# Bacteroides thetaiotaomicron BT_0319 (SusD/RagB family nutrient-binding outer membrane lipoprotein)

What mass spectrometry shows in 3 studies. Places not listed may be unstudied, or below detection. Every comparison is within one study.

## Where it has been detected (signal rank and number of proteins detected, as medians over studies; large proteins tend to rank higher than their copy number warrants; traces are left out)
• cultured cells [rank 870 of 1800 (2 studies, 680 to 1100)]

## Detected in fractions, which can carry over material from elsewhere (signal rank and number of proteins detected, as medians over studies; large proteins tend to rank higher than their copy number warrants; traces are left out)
• cultured cells, outer membrane vesicles [rank 180 of 760 (1 study)]

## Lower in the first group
• glucose-6-phosphate dehydrogenase (BT1221) deletion vs wild type, in outer membrane vesicles from cultures of Bacteroides thetaiotaomicron VPI-5482: 6.9× (n=5)
• BT1221 (G6PDH) deletion vs wild type, in whole cells of Bacteroides thetaiotaomicron VPI-5482: quantified only in wild type (n=6)
• ppGpp0 in rokA deletion vs rokA deletion alone, in whole cells of Bacteroides thetaiotaomicron VPI-5482: 2.2× (n=5)
• rokA deletion in ppGpp0 background vs ppGpp0 alone, in whole cells of Bacteroides thetaiotaomicron VPI-5482: 2.1× (n=6)